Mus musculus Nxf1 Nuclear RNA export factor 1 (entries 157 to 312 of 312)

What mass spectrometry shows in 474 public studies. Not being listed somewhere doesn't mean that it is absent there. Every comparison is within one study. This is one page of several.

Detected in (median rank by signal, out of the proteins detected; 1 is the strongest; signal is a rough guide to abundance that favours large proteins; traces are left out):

heart left ventricle; no. 2200 of 5100 (1 study)
splenic red pulp macrophages; no. 2500 of 6400 (1 study)
bone marrow inflammatory monocytes; no. 2500 of 6700 (1 study)
bone marrow-derived macrophages; no. 2400 of 6200 (8 studies, middle half 2200 to 3500)
cortical cultures (Mus musculus with Human alphaherpesvirus 1); no. 2000 of 4100 (1 study)
Hoxb8-derived macrophages; no. 2200 of 5100 (2 studies, 2000 to 2500)
pancreatic epithelial cells; no. 2300 of 5400 (1 study)
proximal colon; no. 2500 of 5900 (1 study)
distal colon; no. 2500 of 6000 (1 study)
circle of Willis; no. 2100 of 4000 (1 study)
ileum; no. 2600 of 6100 (1 study)
forearm bone; no. 2700 of 6400 (1 study)
full-grown oocytes; no. 2200 of 4200 (1 study)
calvaria; no. 2300 of 4600 (1 study)
pancreatic cancer cells; no. 2900 of 7100 (1 study)
colon (Mus musculus with Citrobacter rodentium); no. 2300 of 4700 (1 study)
C2C12 cells; no. 2700 of 6100 (2 studies, 2400 to 2900)
small intestine; no. 2700 of 6000 (2 studies, 1900 to 3400)
osteoclasts; no. 2000 of 3400 (1 study)
skin fibroblasts; no. 2600 of 5400 (1 study)
small intestine epithelium; no. 2300 of 4200 (2 studies)
intestinal epithelial cells; no. 3000 of 7300 (1 study)
nucleus pulposus; no. 2300 of 4300 (1 study)
pancreas; no. 3100 of 7400 (2 studies, 2700 to 3500)
colon; no. 3200 of 8200 (4 studies, 1700 to 3900)
C2C12 myotubes; no. 2600 of 5400 (2 studies, 2600 to 2700)
femur; no. 2800 of 6200 (1 study)
forebrain; no. 3100 of 7600 (1 study)
macrophages; no. 2700 of 5500 (2 studies, 2300 to 3100)
peritoneal macrophages; no. 3000 of 6800 (1 study)
cortical cultures; no. 2400 of 4200 (1 study)
Hoxb8-derived neutrophils; no. 2300 of 3900 (1 study)
lung; no. 3000 of 6500 (12 studies, middle half 2400 to 3300)
kidney; no. 2900 of 6000 (15 studies, middle half 2100 to 3400)
calvarial osteoblasts; no. 2600 of 4800 (1 study)
alveolar macrophages; no. 2400 of 4000 (1 study)
astrocytes; no. 3100 of 6800 (2 studies, 2800 to 3400)
brain endothelial cells; no. 2600 of 4900 (4 studies, 1700 to 3000)
nucleus accumbens; no. 2800 of 5400 (1 study)
liver; no. 2900 of 5900 (44 studies, middle half 2300 to 3400)
mast cells; no. 3100 of 6600 (1 study)
pancreatic islets; no. 3200 of 7200 (4 studies, 2300 to 4000)
pelvis; no. 3000 of 6100 (1 study)
adipose tissue; no. 3100 of 6500 (1 study)
cerebellum; no. 3100 of 6300 (6 studies, 2400 to 3400)
right atrium; no. 2900 of 5500 (2 studies, 2100 to 3800)
diaphragm; no. 3100 of 6100 (1 study)
pericytes; no. 2800 of 5000 (1 study)
hippocampal neurons; no. 3400 of 7300 (2 studies, 3300 to 3600)
intestinal crypts; no. 2500 of 3800 (2 studies, 2300 to 2800)
primary neurons; no. 4000 of 9200 (1 study)
brain; no. 3400 of 6800 (18 studies, middle half 3000 to 4000)
cultured microglia; no. 3600 of 7000 (1 study)
hippocampus; no. 3600 of 6900 (8 studies, middle half 3400 to 4000)
skeletal muscle; no. 3600 of 6500 (3 studies, 2200 to 4600)
cerebral cortex; no. 3700 of 6800 (7 studies, 980 to 4000)
heart; no. 3500 of 6200 (4 studies, 2000 to 4300)
prefrontal cortex; no. 3600 of 6300 (2 studies)
subcutaneous adipose tissue; no. 4200 of 8700 (1 study)
sciatic nerve; no. 3800 of 7000 (3 studies, 2100 to 4200)
intestine; no. 4000 of 7600 (3 studies, 2700 to 4100)
dorsal root ganglion; no. 4100 of 7900 (3 studies, 3100 to 4200)
striatum; no. 4100 of 7700 (2 studies, 3800 to 4300)
visceral adipose tissue; no. 4400 of 8700 (1 study)
kidney tubules; no. 3800 of 6600 (1 study)
thalamus; no. 4400 of 8800 (1 study)
liver-recruited macrophages; no. 3200 of 4600 (1 study)
brown adipose tissue; no. 4000 of 7000 (2 studies, 3800 to 4100)
jejunum; no. 3600 of 5400 (3 studies, 2200 to 3800)
large intestine; no. 4100 of 7300 (1 study)
thoracic aorta; no. 4300 of 7900 (1 study)
gonadal white adipocytes; no. 4300 of 7600 (1 study)

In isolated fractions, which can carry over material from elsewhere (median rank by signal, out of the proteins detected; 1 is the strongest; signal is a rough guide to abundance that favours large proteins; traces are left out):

liver, pericentric heterochromatin; no. 130 of 2100 (1 study)
pluripotent stem cells, chromatin; no. 270 of 5600 (1 study)
embryonic stem cells, chromatin; no. 250 of 3400 (6 studies, 150 to 360)
brain, pericentric heterochromatin; no. 240 of 2800 (1 study)
early differentiated embryonic stem cells, chromatin; no. 320 of 4200 (1 study)
forebrain excitatory neurons, nucleus; no. 240 of 2100 (1 study)
RAW264.7 cells, phagosomes; no. 300 of 2800 (1 study)
pachytene/diplotene/diakinesis spermatocytes, chromatin; no. 260 of 2000 (1 study)
embryonic stem cells, nuclear extract; no. 370 of 3200 (2 studies, 330 to 410)
epiblast stem cells, chromatin; no. 420 of 4000 (1 study)
embryonic fibroblasts, chromatin gradient fraction 4; no. 300 of 1900 (1 study)
liver, nucleus; no. 370 of 2800 (1 study)
C2C12 cells, nucleus; no. 620 of 5800 (1 study)
embryonic stem cells, nucleus; no. 740 of 5400 (2 studies, 600 to 870)
iKras PDAC cells, RNA-bound proteins (OOPS interface); no. 510 of 2600 (1 study)
leptotene/zygotene spermatocytes, chromatin; no. 420 of 1700 (1 study)
brain, nucleus; no. 610 of 3100 (1 study)
bone marrow, cytoplasm; no. 1100 of 8000 (1 study)
stem cells, chromatin; no. 950 of 4600 (1 study)
pancreas, soluble fraction; no. 900 of 4000 (1 study)
retina outer nuclear layer, outer nuclear layer; no. 840 of 3200 (1 study)
bone marrow, membranes; no. 1800 of 8900 (1 study)
small intestinal epithelial cells, cytosol; no. 1400 of 4900 (1 study)
liver, nuclear extract; no. 1800 of 6500 (1 study)

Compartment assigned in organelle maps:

nucleus; liver, RAW264.7 cells
nucleus, non-chromatin; E14TG2a cells

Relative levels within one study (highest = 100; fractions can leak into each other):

blastocyst 100, morula 91, 8-cell embryo 79, 4-cell embryo 48, down to late 1-cell embryo 29
liver pericentric heterochromatin 100, brain pericentric heterochromatin 82, liver nucleus 35, brain nucleus 10
microglia 100, BV-2 cells 40, cultured microglia 16
paw skin 100, dorsal root ganglion 44, dorsal spinal cord 32, sciatic nerve 27
fractions of neural stem cells: nucleus 100, whole 35, cytosol 32

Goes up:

mouse oocytes and preimplantation embryos; 8-cell embryo vs 4-cell embryo: 1.6x (n=3)
blastocysts from C57BL/6J female x PWK/PhJ male mice, cultured in vitro from 8-cell embryos vs full-grown oocytes of C57BL/6J female mice; blastocyst vs full-grown oocyte: quantified only in Blastocyst (n=2)
decellularized extracellular matrix of colon from mice; DSS colitis day 80 vs healthy: 2.7x (n=5)
mouse embryonic fibroblasts and early iPSC colonies during reprogramming with Yamanaka factors; CYLD-deficient vs wild-type, day 4 of reprogramming: 1.6x (n=3)
extracted fraction of kidneys from mice; Pkd1nl/nl vs wild type: 3.9x (n=4)
mouse embryonic fibroblast (MEF) cells; osmotic stress (sucrose 450 mosm/L, 24 h) vs control medium, both mock transfected: 1.9x (n=5)
mouse embryonic fibroblast (MEF) cells; osmotic stress (sucrose 450 mosm/L, 24 h) vs control medium, both Bpgm knockdown: 1.9x (n=5)
oocyte-like cells (mini-oocytes) induced in culture from mouse embryonic stem cells vs fully grown oocytes collected from ovaries of mice; 4F mini-oocytes (day 21) vs in vivo fully grown oocytes: 2.2x (n=3)
oocyte-like cells (mini-oocytes) induced in culture from mouse embryonic stem cells vs fully grown oocytes collected from ovaries of mice; 8F mini-oocytes (day 21) vs in vivo fully grown oocytes: 2x (n=3)
right ventricle of mice; Pkp2 conditional knockout vs control: 1.3x (n=5)
sciatic nerve of 4-week-old male mice; spared nerve injury vs sham surgery, 14 days after: 1.5x (n=6)

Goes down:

primary B cells from mouse lymph nodes; activated vs naive: 1.6x (n=3)
brain of C57BL/6J mice; 4 weeks vs 1 week of age: 1.8x (n=9)
EpCAM+ colonic epithelial cells sorted from distal colon of C57BL/6 mice; C. rodentium-attached vs non-attached cells, CRM12 infection at 6 dpi: 1.3x (n=3)
mini-gut organoids grown from mouse Lgr5+ intestinal stem cells in Matrigel; differentiated enterocyte-like state (Wnt inhibition with IWP-2) vs crypt-like state (Wnt stimulation with CHIR99021): 1.7x (n=3)
mini-gut organoids grown in Matrigel from mouse Lgr5+ intestinal stem cells; differentiated (Wnt inhibition, IWP-2) vs crypt-like (Wnt stimulation, CHIR99021): 1.7x (n=3)
kidney of C57BL/6J mice; 4 weeks vs 1 week of age: 1.8x (n=10)
cultured primary mouse mast cells; IL-4 and IL-33 vs untreated: 1.5x (n=4)
oocytes isolated from mouse ovaries; postnatal day 15 vs day 10: 2.3x (n=6)
pancreatic islets of female mice; beta-cell Vps41 knockout vs floxed control: 1.6x (n=3)

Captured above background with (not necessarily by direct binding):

RNA-bound peptides from brain cells of 12-week-old wild-type and R6/2 Huntington's disease model mice; UV cross-linked vs non-cross-linked, wild type: 44x (n=5)
RNA-bound peptides from brain cells of 12-week-old wild-type and R6/2 Huntington's disease model mice; UV cross-linked vs non-cross-linked, R6/2 model: 11x (n=5)
anti-GR ChIP pull-downs from mouse embryonic fibroblasts; anti-GR pull-down vs IgG pull-down, in wild-type cells: 8.2x (n=3)
streptavidin pull-downs of EdU-labelled DNA-bound proteins from murine polyomavirus-infected C57 mouse embryonic fibroblasts; EdU pulse-chase (2 h) vs DMSO control with 2 h chase: 8.5x (n=5)
nuclear extracts of mouse embryonic stem cells incubated with beads; Klf2 pull-down vs control pull-down: 3x (n=2, technical repeats)
anti-FLAG pull-downs from Eif4a2-knockout mouse embryonic stem cells; FLAG-Eif4a2 isoform 1 pull-down vs empty FLAG vector: 5.5x (n=3)
EU-RNA click-chemistry pull-downs from mouse embryonic stem cells; EU-labelled vs no-EU control, 0 h of NANOG degradation: 3.8x (n=3)
anti-FLAG pull-downs from nuclear extracts of mouse embryonic stem cells; Flag-SUZ12-L pull-down vs untagged Suz12 knockout: 7.5x (n=3)
anti-KLF5 and control IgG immunoprecipitations from mouse E14 embryonic stem cells; KLF5 antibody pull-down vs IgG control: quantified only in ESC KLF5 (n=3)
anti-GR chromatin pull-downs from liver of mice on a low-fat diet vs anti-IgG chromatin pull-downs from liver of mice on a low-fat diet; GR ChIP vs IgG ChIP, low-fat diet: 6.3x (n=3)
anti-GR chromatin pull-downs from liver of mice on a high-fat diet vs anti-IgG chromatin pull-downs from liver of mice on a high-fat diet; GR ChIP vs IgG ChIP, high-fat diet: quantified only in HF GR (n=3)
co-immunoprecipitations from mouse N2A cells expressing HA-tagged human SFPQ variants or empty vector; wild-type SFPQ pull-down vs empty vector: 2.5x (n=4)
co-immunoprecipitations from mouse N2A cells expressing HA-tagged human SFPQ variants or empty vector; altSFPQ pull-down vs empty vector: 2.5x (n=4)
co-immunoprecipitations from mouse N2A cells expressing HA-tagged human SFPQ variants or empty vector; NLS-truncated SFPQ pull-down vs empty vector: 2.2x (n=4)
anti-KLF5 and control IgG immunoprecipitations from mouse trophoblast stem cells; KLF5 antibody pull-down vs IgG control: quantified only in TSC KLF5 (n=3)

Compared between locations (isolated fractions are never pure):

Mus musculus; brain capillary fraction vs whole brain lysate: 1.7x higher (n=4)
Mus musculus; isolated brain endothelial cells vs full brain tissue: 3.8x higher (n=4)
Mus musculus; cerebellum vs frontal cortex: 1.7x higher (n=8)
Mus musculus; dentate gyrus granule cells vs CA pyramidal cells: 3x higher (n=2)
Mus musculus nuclear extract; kidney vs liver, ZT4: 2.1x lower (n=3)
Mus musculus nuclear extract; kidney vs liver, ZT7: 1.8x lower (n=3)
Mus musculus; liver vs brain: 1.5x higher (n=2)
Mus musculus; liver vs brain: 1.4x higher (n=2)
Mus musculus nuclear extract; lung vs liver, ZT7: 2.8x lower (n=3)
mouse neural stem cells; nucleus vs whole cell input: 2.8x higher (n=4)
mouse neural stem cells; nucleus vs cytosol: 3x higher (n=4)
Mus musculus; podocytes vs endothelial cells: 1.5x lower (n=5)
Mus musculus; outer nuclear layer vs photoreceptor segments, in control mice: 5.9x higher (n=6)
Mus musculus T-cell blasts; TIS vs parental cell lysate: 10x lower (n=3)
Mus musculus T-cell blasts; exosomes vs parental cell lysate: 440x lower (n=3)
Mus musculus T-cell blasts; exosomes vs parental cell lysate: 7.3x lower (n=3)

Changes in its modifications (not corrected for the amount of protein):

S110 phosphorylation (Q99JX7): cultured hippocampal neurons from mouse embryos (DIV21); high KCl (56 mM, 5 min) vs low KCl (5.6 mM, 5 min): 2x higher (n=4)
S110 phosphorylation (Q99JX7): hippocampus of adult male C57BL/6N mice; pilocarpine-induced status epilepticus vs mock treatment, both 4 h after, diazepam given to both: 1.4x lower (n=4)